## Danio rerio tomm34 Mitochondrial import receptor subunit TOM34

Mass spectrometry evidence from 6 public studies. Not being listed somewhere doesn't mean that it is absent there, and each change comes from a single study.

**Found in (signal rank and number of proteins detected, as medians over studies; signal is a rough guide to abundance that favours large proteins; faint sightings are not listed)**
- sperm | #610 of 4700 (1 study)
- PAC2 cells | #970 of 6400 (1 study)
- ventricle | #1700 of 5000 (1 study)
- atrium | #1700 of 5300 (1 study)
- embryo | #1600 of 3800 (1 study)
- larval trunk | #2100 of 5700 (1 study)
- liver | #3200 of 5200 (1 study)